# PC O-30:2

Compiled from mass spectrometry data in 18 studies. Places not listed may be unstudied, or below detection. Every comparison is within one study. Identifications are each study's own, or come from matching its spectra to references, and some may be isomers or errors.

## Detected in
blood serum (Homo sapiens)  4 studies
blood plasma (Homo sapiens)  3 studies
liver (Mus musculus)  2 studies
blood serum (Rattus norvegicus)  2 studies
blood serum (Bos taurus)  1 study
melanoma xenograft tumor (Homo sapiens with Mus musculus)  1 study
induced pluripotent stem cells (Homo sapiens)  1 study
pluripotent stem cells (Homo sapiens)  1 study
definitive endoderm (Homo sapiens)  1 study
anterior foregut endoderm (Homo sapiens)  1 study
lung progenitor cells (Homo sapiens)  1 study
peritoneal fluid (Homo sapiens)  1 study
RCC4 cells (Homo sapiens)  1 study
blood serum (Mus musculus)  1 study
blood plasma (Mus musculus)  1 study
blood serum (Oncorhynchus mykiss)  1 study
blood plasma (Rattus norvegicus)  1 study

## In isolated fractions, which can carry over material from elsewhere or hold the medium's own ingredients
endometrial mesenchymal stem cells, culture medium (Homo sapiens)  1 study

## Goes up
long-chain triglyceride ketogenic diet vs control diet — plasma of mice bearing A375 human melanoma xenografts — 1.9× (n=11)
LCT-MCT ketogenic diet vs control diet — plasma of mice bearing A375 human melanoma xenografts — 1.7× (n=10)
long-chain triglyceride ketogenic diet vs control diet — plasma of mice bearing WM3000 human melanoma xenografts — 1.8× (n=12)
LCT-MCT ketogenic diet vs control diet — plasma of mice bearing WM3000 human melanoma xenografts — 1.8× (n=12); this study has 4 more such comparisons